# Mus musculus Pnma8a Paraneoplastic antigen-like protein 8A

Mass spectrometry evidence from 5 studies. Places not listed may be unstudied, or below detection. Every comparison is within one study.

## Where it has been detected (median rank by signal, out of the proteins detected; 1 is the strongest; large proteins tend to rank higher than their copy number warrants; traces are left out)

- hippocampus [no. 4100 of 7900 (2 studies, 3800 to 4400)]
- forebrain excitatory neurons [no. 3200 of 4700 (1 study)]
- brain [no. 5000 of 9400 (1 study)]
- primary neurons [no. 6400 of 9200 (1 study)]